== Growth arrest specific 6 (GAS6), Bos taurus ==

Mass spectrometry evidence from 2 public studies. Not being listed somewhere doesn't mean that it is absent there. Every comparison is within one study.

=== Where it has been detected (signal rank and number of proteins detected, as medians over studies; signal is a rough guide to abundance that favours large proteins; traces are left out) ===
- embryo; no. 260 of 1700 (1 study)

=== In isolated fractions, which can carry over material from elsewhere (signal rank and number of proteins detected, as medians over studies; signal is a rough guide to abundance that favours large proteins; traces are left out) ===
- articular cartilage, culture medium; no. 73 of 470 (1 study)

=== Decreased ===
- TNFα/IL-6/sIL-6R cytokines vs untreated — culture medium of knee articular cartilage explants from 1-2-week-old calves — 3.3× (n=3)
- injury plus cytokines vs untreated — culture medium of knee articular cartilage explants from 1-2-week-old calves — 2× (n=3)
- dexamethasone vs untreated — culture medium of knee articular cartilage explants from 1-2-week-old calves — 4.4× (n=3)
- dexamethasone vs none, both after mechanical injury — culture medium of knee articular cartilage explants from 1-2-week-old calves — 3.5× (n=3)
- blastocyst vs 8-12 cell stage — pools of 4 in vivo-developed embryos from Holstein donor cows — 4.2× (n=4)